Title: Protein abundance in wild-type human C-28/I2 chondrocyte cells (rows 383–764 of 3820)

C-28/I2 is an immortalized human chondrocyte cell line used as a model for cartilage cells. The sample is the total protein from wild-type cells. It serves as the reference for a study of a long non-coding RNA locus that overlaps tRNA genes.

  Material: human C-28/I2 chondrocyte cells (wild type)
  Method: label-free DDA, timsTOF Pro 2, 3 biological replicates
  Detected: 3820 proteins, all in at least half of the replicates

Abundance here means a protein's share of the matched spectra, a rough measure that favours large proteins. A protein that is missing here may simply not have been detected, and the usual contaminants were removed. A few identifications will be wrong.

TNPO2: 620 ppm; SMS: 620 ppm; ARF3/ARF1: 620 ppm; SRRT: 620 ppm; CSRP1: 610 ppm; MAPRE1: 610 ppm; H3C1: 610 ppm, detected in 2 of 3; EEF1D: 610 ppm; HNRNPA0: 610 ppm; RPL9: 610 ppm; G6PD: 610 ppm; THRAP3: 610 ppm; DDX1: 610 ppm.
TPD52L2: 610 ppm; ANXA1: 610 ppm; PYGB: 610 ppm; UGDH: 610 ppm; YWHAQ: 610 ppm; RANGAP1: 610 ppm; SRSF3: 600 ppm; SET: 600 ppm; RAB1A: 600 ppm; HMGB2: 590 ppm; PDCD6IP: 590 ppm; ACSL4: 590 ppm; EIF4B: 590 ppm.
PAICS: 590 ppm; RPL21: 590 ppm; CTSD: 590 ppm; PSMD6: 590 ppm; CSNK2A1: 590 ppm; COL6A1: 590 ppm; RTCB: 590 ppm; RAB7A: 580 ppm; CDK1: 580 ppm; RBM14: 580 ppm; RPS13: 580 ppm; DARS1: 580 ppm; BCLAF1: 580 ppm.
PGD: 570 ppm; FHL2: 570 ppm; HK1: 570 ppm; PLOD2: 570 ppm; RCN1: 570 ppm; PRPF19: 570 ppm; RECQL: 570 ppm; DLD: 570 ppm; EIF2A: 570 ppm; RSL1D1: 570 ppm; NARS1: 570 ppm; NUP155: 560 ppm; ELAVL1: 560 ppm.
STMN1: 560 ppm; U2AF2: 560 ppm; CKAP5: 560 ppm; BCAP31: 560 ppm; FKBP3: 560 ppm; CALU: 560 ppm; SEPTIN2: 550 ppm; DDX46: 550 ppm; KPNA2: 550 ppm; ACADVL: 550 ppm; VAT1: 550 ppm; DPYSL2: 550 ppm; GNAI2: 550 ppm.
PDHB: 550 ppm; EIF3L: 550 ppm; RPL23A: 550 ppm; CAPRIN1: 550 ppm; ACAA2: 550 ppm; TUBB6: 540 ppm; CYC1: 540 ppm; FXR1: 540 ppm; RPL26: 540 ppm; IGF2BP1: 540 ppm; EIF3H: 540 ppm; RBM25: 530 ppm; UBE2V1: 530 ppm.
UBE2L3: 530 ppm; ECHS1: 530 ppm; PSMC6: 520 ppm; PSMD11: 520 ppm; PRDX3: 520 ppm; PCBP2: 520 ppm; PPA1: 520 ppm; CTNND1: 520 ppm; PSMC5: 520 ppm; MDH1: 520 ppm; ATP6V1A: 520 ppm; PSMA6: 520 ppm; PEBP1: 510 ppm.
DDOST: 510 ppm; GLG1: 510 ppm; VAPA: 510 ppm; RPL13: 510 ppm; TCOF1: 510 ppm; LONP1: 510 ppm; RPL18A: 510 ppm; CACYBP: 510 ppm; STOML2: 510 ppm; HSPE1: 510 ppm; TRIR: 500 ppm; RCC1: 500 ppm; LASP1: 500 ppm.
DCTN1: 500 ppm; CSDE1: 500 ppm; PSMC2: 500 ppm; ZYX: 500 ppm; TRIO: 500 ppm; RPS14: 500 ppm; VAPB: 500 ppm; EHD1: 500 ppm; NUP93: 500 ppm; SARS1: 500 ppm; GTF2I: 500 ppm; RCC2: 490 ppm; LTA4H: 490 ppm.
GTPBP4: 490 ppm; RPS5: 490 ppm; VDAC3: 490 ppm; RPL27: 490 ppm; PRPS2: 490 ppm; EIF2S2: 490 ppm; CAD: 490 ppm; ELAC2: 490 ppm; EIF3I: 490 ppm; TOMM40: 490 ppm; DPYSL3: 490 ppm; CS: 490 ppm; RPS15: 490 ppm.
TAGLN: 490 ppm; FERMT2: 480 ppm; ACAT1: 480 ppm; PLOD1: 480 ppm; HCFC1: 480 ppm; MAN2B1: 480 ppm; EIF3D: 480 ppm; EIF4A3: 480 ppm; PSMD12: 480 ppm; TOP2B: 470 ppm; LMO7: 470 ppm; MAT2A: 470 ppm; RPS15A: 470 ppm.
ADNP: 470 ppm; BAG6: 470 ppm; ATP5PB: 470 ppm; ECPAS: 470 ppm; RBM39: 460 ppm; NASP: 460 ppm; DCTN2: 460 ppm; PDHA1: 460 ppm; RNPEP: 460 ppm; OLA1: 460 ppm; KMT2A: 460 ppm; TPT1: 460 ppm; PSME2: 460 ppm.
AHSA1: 460 ppm; NOP58: 460 ppm; RPRD1B: 460 ppm; FUBP3: 460 ppm; UBA2: 450 ppm; RAB14: 450 ppm; CBX3: 450 ppm; NSDHL: 450 ppm; AIFM1: 450 ppm; TMED10: 450 ppm; ST13: 450 ppm; CUL4B: 450 ppm; DEK: 450 ppm.
RAD50: 450 ppm; C1QBP: 450 ppm; PHGDH: 450 ppm; ACO1: 440 ppm; RNH1: 440 ppm; NUP205: 440 ppm; PFKL: 440 ppm; ADAR: 440 ppm; NSUN2: 440 ppm; HDAC2: 440 ppm; SRSF7: 440 ppm; AK2: 440 ppm; GLS: 440 ppm.
RTN4: 440 ppm; PSMB1: 440 ppm; P4HA2: 440 ppm; RAE1: 440 ppm; POLA1: 440 ppm; RFTN1: 440 ppm; ACTR1A: 440 ppm; SNRPB/SNRPN: 430 ppm; USP14: 430 ppm; TXNRD1: 430 ppm; CLIC4: 430 ppm; RANBP1: 430 ppm; SAE1: 430 ppm.
DNM1L: 430 ppm; NCBP1: 430 ppm; RPL19: 430 ppm; RPL13A: 430 ppm; CAPZA1: 430 ppm; MYO1B: 430 ppm; ANXA3: 430 ppm; EIF3E: 430 ppm; PSME1: 430 ppm; ACAT2: 420 ppm; MIF: 420 ppm; DDX18: 420 ppm; FAF2: 420 ppm.
NDUFS1: 420 ppm; YWHAH: 420 ppm; RPS12: 420 ppm; DYNC1LI1: 420 ppm; AP2A1: 420 ppm; NUDC: 420 ppm; PSMD13: 420 ppm; BUB3: 420 ppm; RHOA: 420 ppm; SEC24C: 420 ppm; MTA2: 420 ppm; SMARCC1: 420 ppm; PPP1CC: 420 ppm.
CD44: 410 ppm; AGPS: 410 ppm; CHORDC1: 410 ppm; PSMA7: 410 ppm; KHDRBS1: 410 ppm; ARPC2: 410 ppm; DNAJA2: 410 ppm; SPECC1L: 410 ppm; RAB2A: 410 ppm; TXN: 410 ppm; TALDO1: 410 ppm; NCOA5: 410 ppm; SOD1: 410 ppm.
MARCKS: 410 ppm; SF1: 410 ppm; RPL32: 410 ppm; GDI1: 400 ppm; CDC5L: 400 ppm; SEPTIN11: 400 ppm; SMU1: 400 ppm; MTDH: 400 ppm; HDGF: 400 ppm; CTNNB1: 400 ppm; RALY: 400 ppm; LMAN1: 400 ppm; ATP5PO: 400 ppm.
ANP32A: 400 ppm; TOMM70: 400 ppm; ABCE1: 400 ppm; RAB5C: 400 ppm; NSFL1C: 400 ppm; NUP98: 400 ppm; P4HA1: 400 ppm; PARK7: 400 ppm; ACTR2: 400 ppm; CNOT1: 390 ppm; EIF3M: 390 ppm; GNAS: 390 ppm; EDC4: 390 ppm.
USP5: 390 ppm; MSH6: 390 ppm; CTTN: 390 ppm; CPNE3: 390 ppm; NUP214: 390 ppm; UBTF: 390 ppm; DYNC1I2: 390 ppm; HADHB: 390 ppm; STT3A: 390 ppm; PITPNB: 390 ppm; CDC42: 390 ppm; PRPF40A: 390 ppm; NMT1: 380 ppm.
VPS35: 380 ppm; RPL30: 380 ppm; GALNT2: 380 ppm; USO1: 380 ppm; CNN3: 380 ppm; TARDBP: 380 ppm; ALDH2: 380 ppm; GFPT1: 380 ppm; HSD17B10: 380 ppm; ETF1: 380 ppm; RPL28: 380 ppm; EWSR1: 380 ppm; CLIC1: 380 ppm.
TRA2B: 380 ppm; DDX42: 380 ppm; RPA1: 380 ppm; COX4I1: 380 ppm; CAPN2: 380 ppm; H2AX: 370 ppm, detected in 2 of 3; HSD17B12: 370 ppm; SNRPD2: 370 ppm; SRSF6: 370 ppm; DNAJB1: 370 ppm; STAT3: 370 ppm; TECR: 370 ppm; PSME3: 370 ppm.
CDC37: 370 ppm; NCAPG: 370 ppm; IDH3A: 370 ppm; NSF: 370 ppm; DPP3: 370 ppm; BSG: 370 ppm; CAPZB: 370 ppm; DKC1: 370 ppm; AP1G1: 370 ppm; LMAN2: 370 ppm; GARS1: 370 ppm; UGGT1: 360 ppm; DNM2: 360 ppm.
HMGB3: 360 ppm; PSMB5: 360 ppm; UHRF1: 360 ppm; SCFD1: 360 ppm; DDT: 360 ppm; UAP1: 360 ppm; UBR4: 360 ppm; ERP29: 360 ppm; RCN2: 360 ppm; NUP153: 360 ppm; SLC25A24: 360 ppm; MSH2: 360 ppm; TCEA1: 360 ppm.
MAPK1: 360 ppm; ARHGDIA: 360 ppm; ABCF1: 360 ppm; CSNK2A2: 360 ppm; DNMT1: 360 ppm; NOP2: 360 ppm; SEC31A: 360 ppm; ALYREF: 360 ppm; DSTN: 360 ppm; NUDT21: 350 ppm; UMPS: 350 ppm; COLGALT1: 350 ppm; MAGOH/MAGOHB: 350 ppm.
U2SURP: 350 ppm; NOMO3/NOMO2: 350 ppm; CNBP: 350 ppm; BTF3: 350 ppm; RPL14: 350 ppm; PLOD3: 350 ppm; SERPINB6: 350 ppm; APMAP: 350 ppm; LETM1: 350 ppm; PALM2AKAP2: 350 ppm; OPA1: 350 ppm; NANS: 350 ppm; EIF3G: 350 ppm.
RPL11: 350 ppm; EEF1B2: 350 ppm; NOLC1: 340 ppm; RAP1B: 340 ppm; PPP1R12A: 340 ppm; AP2M1: 340 ppm; HAT1: 340 ppm; PAFAH1B1: 340 ppm; HMGN1: 340 ppm; KPNA6: 340 ppm; GOT1: 340 ppm; PAK2: 340 ppm; PSMA4: 340 ppm.
HARS1: 340 ppm; EIF5B: 340 ppm; PSMA2: 340 ppm; RPS20: 340 ppm; PPP2CA: 340 ppm; TPM3: 340 ppm; CYCS: 340 ppm; HSPBP1: 340 ppm; PPM1G: 340 ppm; LAP3: 340 ppm; KPNA4: 340 ppm; RPS24: 330 ppm; PREP: 330 ppm.
RPS27: 330 ppm; TOMM34: 330 ppm; COL5A1: 330 ppm; SRP68: 330 ppm; PSMA3: 330 ppm.